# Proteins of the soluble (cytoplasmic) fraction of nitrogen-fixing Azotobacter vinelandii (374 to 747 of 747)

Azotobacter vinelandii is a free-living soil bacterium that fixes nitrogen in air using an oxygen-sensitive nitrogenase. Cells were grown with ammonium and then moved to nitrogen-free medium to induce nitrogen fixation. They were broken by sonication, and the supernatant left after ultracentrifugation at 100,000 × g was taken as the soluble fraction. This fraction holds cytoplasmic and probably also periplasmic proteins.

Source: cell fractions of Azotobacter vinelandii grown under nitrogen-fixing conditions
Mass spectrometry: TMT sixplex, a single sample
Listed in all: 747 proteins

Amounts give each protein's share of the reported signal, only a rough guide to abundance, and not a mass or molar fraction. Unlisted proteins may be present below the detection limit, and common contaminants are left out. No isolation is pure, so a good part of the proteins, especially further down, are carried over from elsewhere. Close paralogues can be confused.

gene_or_accession	description	amount (ppm)
glnS	glutaminyl-tRNA synthetase	310
[locus_tag=Avin_22370]	Aldo/keto reductase	310
[locus_tag=Avin_36880]	conserved hypothetical protein	300
[locus_tag=Avin_41520]	Ribose-phosphate pyrophosphokinase	300
purD	Phosphoribosylglycinamide synthetase	300
[locus_tag=Avin_44380]	Aspartyl/Asparaginyl beta-hydroxylase family protein	300
btuB	TonB-dependent vitamin B12 receptor	300
aroG	Phospho-2-dehydro-3-deoxyheptonate aldolase, subtype 1	300
hflK	membrane bound protease regulator HflK	300
sucC	Succinyl-CoA ligase, alpha subunit	300
cmk	cytidylate kinase	290
mreB	Rod-shape determining protein, MreB	290
[locus_tag=Avin_12560]	Response regulator RegA/PrrA/ActR type	290
fabD	malonyl CoA-acyl carrier protein transacylase	290
argS	arginyl-tRNA synthetase	290
ftsH1	ATP-dependent metalloprotease FtsH	290
ccoG	cytochrome c oxidase accessory protein CcoG	290
clpA	ATP-dependent clp protease, ATP-binding subunit, ClipA	290
htpG	heat shock protein HtpG	290
[locus_tag=Avin_10010]	DEAD/DEAH box ATP-dependent RNA helicase	290
ppx	Exopolyphosphatase	280
pheT	phenylalanyl-tRNA synthetase, beta subunit	280
rpmF	50S ribosomal protein L32	280
rnfC1	Electron transport complex, RnfABCDGE type, C subunit	280
acoC	dihydrolipoamide acetyltransferase,acetoin dehydrogeanse E2 component, AcoC	280
hupA	histone-like bacterial DNA-binding protein	280
nifX	Nitrogenase MoFe cofactor biosynthesis protein NifX	280
maeB2	malate dehydrogenase (oxaloacetate decarboxylating) (NADP+)	270
pyrC1	Noncatalytic dihydroorotase-like protein	270
[locus_tag=Avin_16730]	glucose/ribitol dehydrogenase family protein	270
proC	Delta 1-pyrroline-5-carboxylate reductase	270
gltD	Glutamate synthase small subunit 2	270
hemE	uroporphyrinogen decarboxylase	270
bioB	Biotin synthase	270
ureB	Urease, beta subunit	270
pepS16	Peptidase S16, ATP-dependent protease	270
[locus_tag=Avin_04640]	carboxyl-terminal protease S41A	270
hom	homoserine dehydrogenase	260
[locus_tag=Avin_15420]	Aminotransferase, class I and II	260
argH	Argininosuccinate lyase	260
algK	Alginate biosynthetic protein AlgK	260
lptD	Organic solvent tolerance protein	260
[locus_tag=Avin_40850]	ATP-dependent protease	260
[locus_tag=Avin_28420]	isocitrate lyase	260
secA	preprotein translocase, SecA subunit	260
nifZ	nitrogen fixation protein NifZ	260
[locus_tag=Avin_03530]	peptidase M16-like protein	260
purU	formyltetrahydrofolate deformylase	260
[locus_tag=Avin_34570]	citrate lyase beta chain	250
hflC	membrane bound protease regulator HflC	250
[locus_tag=Avin_01130]	Trimeric LpxA-like superfamily protein	250
ppk	Polyphosphate kinase protein	250
algJ	alginate biosynthesis outer membrane protein AlgJ	250
metH	5-methyltetrahydrofolate--homocysteine methyltransferase, MetH	250
cycB	cytochrome c5 protein	250
[locus_tag=Avin_34370]	antisigma-factor antagonist STAS domain protein	250
[locus_tag=Avin_17970]	universal stress protein family	250
[locus_tag=Avin_38490]	Response regulator, LuxR family	250
pyrG	CTP synthase	250
hisA	Phosphoribosylformimino-5-aminoimidazole carboxamide ribotide isomerase	250
[locus_tag=Avin_45920]	acyl-CoA dehydrogenase	250
[locus_tag=Avin_20570]	VacJ-like lipoprotein	250
gabT	4-aminobutyrate transaminase	240
[locus_tag=Avin_19120]	ATP-dependent DEAD/DEAH box helicase	240
[locus_tag=Avin_44310]	nucleotidyltransferase family protein	240
potF	Polyamine transporter periplasmic protein PotF	240
eda-2	KDPG aldolase	240
thrC	threonine synthase	240
gatA	Glutamyl-tRNA(Gln) amidotransferase A subunit	240
nrdA	ribonucleoside-diphosphate reductase, alpha subunit precursor	240
nuoE	NADH-ubiquinone oxidoreductase, chain E	230
[locus_tag=Avin_38530]	RNA-metabolising metallo-beta-lactamase family protein	230
pdxH	pyridoxamine 5-phosphate oxidase	230
cyaY	Frataxin-like protein	230
[locus_tag=Avin_11460]	HAD-superfamily hydrolase, subfamily IA, variant 3	230
iscA	Iron-sulfur biogenesis protein	230
hisC	histidinol-phosphate aminotransferase, HisC	230
murF	UDP-N-acetylmuramoylalanyl-D-glutamyl-2, 6-diaminopimelate-D-alanyl-D-alanyl ligase	230
clpXnif	Nitrogen fixation protein orf9, ClpX	230
purM	Phosphoribosylformylglycinamidine cyclo-ligase	230
map	methionine aminopeptidase, type I	230
glcD	glycolate oxidase, subunit GlcD	230
ilvI	Acetolactate synthase, large subunit, biosynthetic type	220
[locus_tag=Avin_46890]	SpoVR-like protein	220
algA	mannose-1-phosphate guanylyltransferase/mannose-6-phosphate isomerase	220
[locus_tag=Avin_40270]	YfgM-like protein	220
fucP	L-fucose: permease	220
[locus_tag=Avin_42570]	conserved hypothetical protein	220
[locus_tag=Avin_09350]	TonB-dependent siderophore receptor	220
nifM	Nitrogen fixation cis-trans peptidyl prolyl isomerase, NifM	210
[locus_tag=Avin_34720]	hypothetical protein	210
[locus_tag=Avin_52450]	inner membrane protein, translocase subunit YidC	210
[locus_tag=Avin_25770]	heat shock Hsp20 protein	210
rpoD	RNA polymerase sigma factor, sigma70	210
rdgC	Recombination associated protein, RdgC	200
pta-1	phosphate acetyltransferase	200
[locus_tag=Avin_34230]	conserved hypothetical protein	200
rpmH	ribosomal protein L34	200
[locus_tag=Avin_18990]	conserved hypothetical protein	200
fruA	Fructose phosphotransferase system IIBC component	200
[locus_tag=Avin_37840]	conserved hypothetical protein	200
metF	5,10-methylenetetrahydrofolate reductase	200
proA	Gamma-glutamyl phosphate reductase GPR	200
[locus_tag=Avin_00110]	Glycyl-tRNA synthetase protein, alpha subunit	200
nqrC	NADH:ubiquinone oxidoreductase, Na(+)-translocating protein, subunit C	200
panC	Pantoate-beta-alanine ligase	200
ubiG	Ubiquinone biosynthesis O-methyltransferase	200
[locus_tag=Avin_41340]	conserved hypothetical protein	200
apbC	small P-loop ATPase	200
petB	Cytochrome b/b6	200
[locus_tag=Avin_37690]	conserved hypothetical protein	200
prfB	peptide chain release factor 2	190
pheS	phenylalanyl-tRNA synthetase, alpha subunit	190
[locus_tag=Avin_29030]	Glycerol-3-phosphate dehydrogenase (NAD(P)-dependent)	190
[locus_tag=Avin_12850]	organic solvent tolerance ABC efflux transporter, ATP binding component	190
[locus_tag=Avin_03520]	peptidase M16-like protein	190
[locus_tag=Avin_13550]	Enoyl-CoA hydratase/isomerase	180
[locus_tag=Avin_29210]	conserved hypothetical protein	180
[locus_tag=Avin_43450]	conserved hypothetical protein	180
glmU	UDP-N-acetylglucosamine pyrophosphorylase	180
[locus_tag=Avin_05780]	Glutathione S-transferase-like protein	180
nuoI	NADH-quinone oxidoreductase, chain I	180
cysB	LysR family transcriptional regulator protein	180
hslU	heat shock protein HslU	180
[locus_tag=Avin_22980]	Cobalamin synthesis protein	180
talB-2	transaldolase	180
hisZ	ATP phosphoribosyl transferase regulatory subunit	180
[locus_tag=Avin_01060]	carbonic anhydrase	180
minE	cell division topological specificity factor MinE	180
thiO	FAD-dependent glycine oxidase	180
ileS	isoleucyl-tRNA synthetase	170
nusB	transcription antitermination factor NusB	170
[locus_tag=Avin_39140]	Glycosyl transferase, family 2	170
[locus_tag=Avin_41490]	Conserved hypothetical protein	170
[locus_tag=Avin_07490]	YjeF-related, C-terminal carbohydrate kinase domain-containing protein	170
cysH	Phosphoadenosine phosphosulfate reductase CysH-type	170
zipA	cell division protein ZipA	160
glcE	glycolate oxidase FAD binding subunit , glcE	160
rfbC	dTDP-4-dehydrorhamnose 3,5-epimerase	160
[locus_tag=Avin_29650]	oligopeptide ABC transporter, periplasmic substrate binding protein	160
[locus_tag=Avin_46210]	ribose-phosphate pyrophosphokinase	160
gyrA	DNA gyrase, A subunit	160
hisS	histidyl-tRNA synthetase	160
[locus_tag=Avin_16740]	conserved hypothetical protein	160
gyrB	DNA gyrase protein, subunit B	160
thiE	Thiamine monophosphate synthase	160
hisC2	histidinol-phosphate aminotransferase	160
alc	allantoicase	150
[locus_tag=Avin_08370]	iojap-related protein	150
[locus_tag=Avin_44420]	Conserved hypothetical protein	150
ccoH	cytochrome c oxidase accessory protein CcoH	150
hscA	Fe-S protein assembly chaperone HscA	150
lpxC	UDP-3-0-acyl N-acetylglucosamine deacetylase	150
murG	undecaprenyldiphospho-muramoylpentapeptide beta-N-acetylglucosaminyltransferase	150
[locus_tag=Avin_45100]	MscS Mechanosensitive ion channel protein	150
suhB	Inositol-1-monophosphatase	150
nuoL	NADH-plastoquinone oxidoreductase, chain L	150
trpS	tryptophanyl-tRNA synthetase	150
lysA	diaminopimelate decarboxylase	150
ureC	urease, alpha subunit	150
gapB	glyceraldehyde-3-phosphate dehydrogenase	140
nifN	nitrogenase MoFe cofactor biosynthesis protein NifN	140
aglA-2	Alpha-glucosidase	140
[locus_tag=Avin_22830]	TonB-dependent receptor	140
[locus_tag=Avin_17900]	sulphate transporter	140
[locus_tag=Avin_44350]	Conserved hypothetical protein	140
[locus_tag=Avin_35170]	C-terminal peptidase, S41A subfamily	140
[locus_tag=Avin_26980]	glucan 1,4-alpha-glucosidase	140
[locus_tag=Avin_44460]	Conserved hypothetical protein	140
nqrF	NADH:ubiquinone oxidoreductase, Na(+)-translocating protein, subunit F	140
[locus_tag=Avin_04790]	conserved hypothetical protein	140
prpC	2-methylcitrate synthase	140
[locus_tag=Avin_40260]	YfgL-like phosphoquinolipoprotein kinase	140
spuB	putative glutamine synthetase	140
[locus_tag=Avin_48690]	Rhodanese-like protein with Ankyrin repeat	140
ychF	Conserved hypothetical GTP-binding protein	140
secD	SecD membrane export protein	140
[locus_tag=Avin_27080]	PHB de-polymerase	140
murE	UDP-N-acetylmuramyl-tripeptide synthetase	140
crc	catabolite repression control protein	140
[locus_tag=Avin_37960]	O-methyltransferase	140
murC	UDP-N-acetylmuramate--alanine ligase	140
infA	translation initiation factor IF-1	140
gerC	Trans-hexaprenyltranstransferase	140
nifL	Nitrogen fixation regulatory protein, NifL	140
murD	UDP-N-acetylmuramoylalanine--D-glutamate ligase	140
[locus_tag=Avin_33160]	Glutamine amidotransferase class-I protein	140
[locus_tag=Avin_04540]	conserved hypothetical protein	140
lpxA	acyl-(acyl-carrier-protein)--UDP-N-acetylglucosamine O-acyltransferase	140
dsbA	Thiol:disulfide interchange protein DsbA	140
rnfH	Electron transport complex, RnfABCDGE type, H subunit	140
[locus_tag=Avin_29680]	ABC transporter, ATP binding component	140
[locus_tag=Avin_20660]	MoaA, NifB, PqqE, radical SAM superfamily protein	140
[locus_tag=Avin_14850]	Peptidase S49, SppA	140
[locus_tag=Avin_02840]	Conserved hypothetical protein	130
lon	ATP-dependent protease La	130
csd1	CRISPR-associated protein Csd1	130
lptB	LPS transport protein LptB	130
[locus_tag=Avin_28740]	conserved hypothetical protein	130
nifB	Nitrogenase cofactor biosynthesis protein	130
[locus_tag=Avin_25860]	Aldo/keto reductase protein	130
leuC	3-isopropylmalate dehydratase large subunit LeuC	130
[locus_tag=Avin_46060]	histidine triad (HIT) family protein	130
tyrS	tyrosyl-tRNA synthetase	120
[locus_tag=Avin_18190]	conserved hypothetical protein	120
cydR	Fnr-like negative transcriptional regulator of CydAB	120
rnr	ribonuclease R	120
[locus_tag=Avin_39200]	conserved hypothetical protein	120
lolA	outer membrane lipoprotein carrier protein, LolA	120
[locus_tag=Avin_18200]	conserved hypothetical protein	120
rpe	ribulose-phosphate 3-epimerase	120
[locus_tag=Avin_10230]	Di-heme cytochrome c peroxidase, CCP_MauG family	120
[locus_tag=Avin_16790]	Secretion protein, HlyD family	120
[locus_tag=Avin_22590]	Molybdenum-pterin binding domain protein	120
[locus_tag=Avin_34070]	ATP-NAD kinase protein	120
dadA	D-amino acid dehydrogenase, small subunit	120
[locus_tag=Avin_14550]	purine nucleoside phosphorylase	110
coaD	phosphopantetheine adenylyltransferase	110
coaBC	DNA/pantothenate metabolism flavoprotein	110
ftsH	ATP-dependent metallopeptidase M41, FtsH	110
phbF	polyhydroxyalkanoate synthesis regulator	110
lepA	GTP-binding protein LepA	110
[locus_tag=Avin_52060]	conserved hypothetical protein	110
phoU	phosphate transport system regulatory protein PhoU	100
[locus_tag=Avin_40300]	conserved hypothetical protein	100
hemN	oxygen-independent coproporphyrinogen III oxidase	100
acnA	aconitate hydratase 1	100
[locus_tag=Avin_25220]	3-hydroxybutyryl-CoA dehydrogenase	100
[locus_tag=Avin_03540]	ATP-dependent RNA helicase, DEAD box family	100
[locus_tag=Avin_13110]	Conserved hypothetical protein	100
[locus_tag=Avin_17870]	conserved hypothetical protein	100
[locus_tag=Avin_46790]	phosphotransferase	100
leuA	Bacterial 2-isopropylmalate synthase	100
[locus_tag=Avin_25730]	conserved hypothetical protein	100
cheW	Chemotaxis protein	100
[locus_tag=Avin_01840]	NAD(P) transhydrogenase, beta subunit	100
ubiE	Ubiquinone/menaquinone biosynthesis methyltransferase	100
estC	Carboxylesterase EstC	93
[locus_tag=Avin_39750]	D-isomer specific 2-hydroxyacid dehydrogenase	93
[locus_tag=Avin_15470]	conserved hypothetical protein	93
[locus_tag=Avin_10490]	potassium proton antiporter	93
[locus_tag=Avin_23310]	Mechanosensitive ion channel protein	93
lepB	signal peptidase I	93
[locus_tag=Avin_14160]	ABC transporter, ATP binding component	93
[locus_tag=Avin_19110]	Acyl-carrier protein phosphodiesterase	93
[locus_tag=Avin_41270]	Peptidase M48, Ste24p family	93
[locus_tag=Avin_27300]	Transcriptional regulator, LacI family	93
glcF	Glycolate oxidase iron-sulfur subunit, glcF	93
[locus_tag=Avin_07470]	Exonuclease	93
[locus_tag=Avin_51990]	lipoprotein	93
tolB	Beta propeller TolB	85
[locus_tag=Avin_27960]	methyl accepting chemotaxis sensory transducer	85
[locus_tag=Avin_00870]	lipoprotein	85
algG	Mannuronan C-5-Epimerase	85
hoxG	Membrane bound nickel-dependent hydrogenase, large subunit, HoxG	85
folE	GTP cyclohydrolase I	85
[locus_tag=Avin_15740]	Short-chain dehydrogenase/reductase SDR	85
nifA	Nif-specific sigma54-dependent transcriptional activator protein, NifA	84
gatB	Glutamyl-tRNA(Gln) amidotransferase B subunit	84
algR	encystment and alginate biosynthesis response regulator	84
[locus_tag=Avin_45230]	conserved hypothetical protein	82
mraW	S-adenosyl-methyltransferase MraW	81
prfC	peptide chain release factor 3	81
[locus_tag=Avin_15160]	electron-transferring-flavoprotein ubiquinone oxido-reductase	81
rpiA-2	Ribose 5-phosphate isomerase	76
hepA	RNA polymerase-associated protein HepA	76
hexR-1	transcriptional regulatory protein, RpiR family	76
[locus_tag=Avin_06640]	ABC transporter, ATP-binding component	76
[locus_tag=Avin_20380]	FAD-dependent oxidoreductase	76
[locus_tag=Avin_44410]	Aspartyl/Asparaginyl beta-hydroxylase family protein	75
[locus_tag=Avin_13410]	conserved hypothetical protein	75
[locus_tag=Avin_37630]	hypothetical protein	75
serB	Phosphoserine phosphatase	74
aroE	Shikimate/quinate 5-dehydrogenase	73
ackA-1	acetate kinase	73
dxs-2	1-deoxy-D-xylulose-5-phosphate synthase	72
[locus_tag=Avin_00340]	hypothetical protein	70
iscR	Iron-sulphur cluster assembly transcription factor IscR	70
[locus_tag=Avin_51570]	multidrug efflux pump RND-family outer membrane protein	70
[locus_tag=Avin_29620]	hydroxyacylglutathione hydrolase	69
[locus_tag=Avin_34840]	ABC transporter, ATP-binding protein	68
ftsY	signal recognition particle-docking protein FtsY	66
nifE	Nitrogenase MoFe cofactor biosynthesis protein NifE	66
[locus_tag=Avin_45150]	universal stress protein	65
[locus_tag=Avin_49080]	Aldehyde dehydrogenase	65
pheA	Chorismate mutase, gamma, beta and epsilon proteobacteria/ Prephenate dehydratase	65
pstS	Phosphate-binding protein PstS	65
[locus_tag=Avin_04110]	hypothetical protein	64
alg8	alginate biosynthesis protein Alg8	64
ccmE	Cytochrome c-type biogenesis protein CcmE	64
[locus_tag=Avin_05660]	conserved hypothetical protein	64
obgE		63
[locus_tag=Avin_13370]	MutT/ NUDIX family protein	62
hemC	porphobilinogen deaminase	62
[locus_tag=Avin_27550]	Peptidase, S49 family	62
[locus_tag=Avin_44630]	Aldo/keto reductase family protein	62
cbrB	sigma54-dependent response regulator, CbrB	62
[locus_tag=Avin_45160]	Conserved hypothetical protein	61
[locus_tag=Avin_14150]	soluble lytic murein transglycosylase	61
rnfE1	Electron transport complex, RnfABCDGE type, E subunit	61
parB	chromosome partition ParB	60
[locus_tag=Avin_42840]	Conserved hypothetical protein	60
[locus_tag=Avin_03220]	flavin-containing mono amine oxidase	59
[locus_tag=Avin_24370]	methyl accepting chemotaxis sensory transducer	59
topA	DNA topoisomerase I	59
[locus_tag=Avin_43920]	histone-like bacterial DNA-binding protein, hupB family	59
algX	alginate biosynthesis protein AlgX	58
moaB	molybdenum cofactor biosynthesis protein B	58
[locus_tag=Avin_52000]	lipoprotein	57
tctC	tripartite tricarboxylate transporter periplasmic receptor protein	57
[locus_tag=Avin_42760]	conserved hypothetical protein	56
motC	flagellar motor protein	56
rbfA	ribosome-binding factor A	56
[locus_tag=Avin_18600]	conserved hypothetical protein	55
cysC1	Adenylylsulfate kinase	55
[locus_tag=Avin_29470]	hypothetical protein	54
[locus_tag=Avin_04680]	Rhodanese-like protein	54
nadA	quinolinate synthetase complex, A subunit	53
[locus_tag=Avin_07240]	conserved hypothetical protein	52
[locus_tag=Avin_42450]	conserved hypothetical protein	51
[locus_tag=Avin_39220]	ABC transporter	51
[locus_tag=Avin_38910]	bacterial surface antigen (D15)	51
[locus_tag=Avin_20690]	conserved hypothetical protein	51
[locus_tag=Avin_15980]	Glycosyl transferase, family 2	50
[locus_tag=Avin_28710]	ABC transporter, ATP binding component	49
[locus_tag=Avin_26310]	Alpha/beta hydrolase fold protein	49
ruvA	holliday junction DNA helicase RuvA	48
comL	competence protein ComL	48
ilvA	Threonine dehydratase	48
pyrE	Orotate phosphoribosyl transferase	46
colR	response regulator, transcriptional regulatory protein (two-component), ColR	46
dnaA	Bacterial chromosomal replication initiator protein DnaA	43
[locus_tag=Avin_05190]	Transcriptional regulatory protein, GntR family	43
metX	Homoserine O-acetyltransferase	43
ilvM	RelA/SpoT protein	43
[locus_tag=Avin_02170]	conserved hypothetical protein	42
dacB	D-alanyl-D-alanine carboxypeptidase/D-alanyl-D-alanine-endopeptidase	42
[locus_tag=Avin_15730]	Pseudouridine synthase	42
[locus_tag=Avin_06690]	conserved hypothetical protein	42
[locus_tag=Avin_11240]	PhoH-like protein	41
cobW	Cobalamin synthesis protein	41
[locus_tag=Avin_15600]	conserved hypothetical protein	41
[locus_tag=Avin_27970]	Bacterial chemotaxis sensory transducer	40
hemA	glutamyl-tRNA reductase	37
mhpR	Bacterial regulatory protein, IclR family	37
[locus_tag=Avin_41290]	acyltransferase	36
[locus_tag=Avin_14680]	Glycerophosphoryl diester phosphodiesterase	36
[locus_tag=Avin_40020]	Oxidoreductase FAD/NAD(P)-binding	36
fliF	flagellar M-ring protein	35
[locus_tag=Avin_43660]	D-isomer specific 2-hydroxyacid dehydrogenase	35
[locus_tag=Avin_47720]	Conserved hypothetical protein	34
rhlB	ATP-dependent RNA helicase RhlB	33
[locus_tag=Avin_32860]	ATPase, AAA family protein	31
lolD	lipoprotein-releasing ABC transporter	31
[locus_tag=Avin_12730]	conserved hypothetical protein	30
[locus_tag=Avin_14540]	beta-N-acetyl-D-glucosaminidase	28
[locus_tag=Avin_03450]	conserved hypothetical protein	28
scrY-1	sucrose porin	26
[locus_tag=Avin_32790]	Transcriptional regulator MarR family protein	26
truB	tRNA pseudouridine synthase B	26
parC	DNA topoisomerase IV, A subunit	25
[locus_tag=Avin_48310]	FAD linked oxidoreductase	24
hoxQ	hydrogenase expression/formation protein HoxQ	21
[locus_tag=Avin_18070]	ATPase, AAA superfamily	21
cheA	Chemotaxis sensory histidine protein kinase	20
engA	Small GTP-binding protein EngA	20
[locus_tag=Avin_13960]	Glycosyl transferase, family 51	20
[locus_tag=Avin_09110]	conserved hypothetical protein	17
[locus_tag=Avin_17550]	metallo-beta-lactamase family protein	16
cysE2	Serine O-acetyltransferase	16
folC	Folylpolyglutamate synthetase protein	15
[locus_tag=Avin_35230]	integral membrane sensor hybrid histidine protein kinase	12
hflX	GTP-binding protein HflX	12
relA	guanosine 3,5-bis-pyrophosphate (ppGpp) synthetase, RelA/SpoT protein	2.8